## Sodium/potassium-transporting ATPase subunit beta-1-interacting protein 3 (NKAIN3) in Homo sapiens

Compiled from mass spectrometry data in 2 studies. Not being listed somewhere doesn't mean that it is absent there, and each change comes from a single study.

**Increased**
• human KOLF2.1J iPSCs differentiated into neurons in culture; day 7 of neuronal differentiation vs undifferentiated iPSCs: quantified only in day 7 (n=5)
• human KOLF2.1J iPSCs differentiated into neurons in culture; day 10 of neuronal differentiation vs undifferentiated iPSCs: quantified only in day 10 (n=5)
• human KOLF2.1J iPSCs differentiated into neurons in culture; day 14 of neuronal differentiation vs undifferentiated iPSCs: quantified only in day 14 (n=5)
• human KOLF2.1J iPSCs differentiated into neurons in culture; day 21 of neuronal differentiation vs undifferentiated iPSCs: quantified only in day 21 (n=5)

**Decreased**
• small extracellular vesicles from the supernatant of human iPSC-derived astrocytes; TNFα and IL-1β stimulation (14 days) vs unstimulated: 3.1-fold (n=5)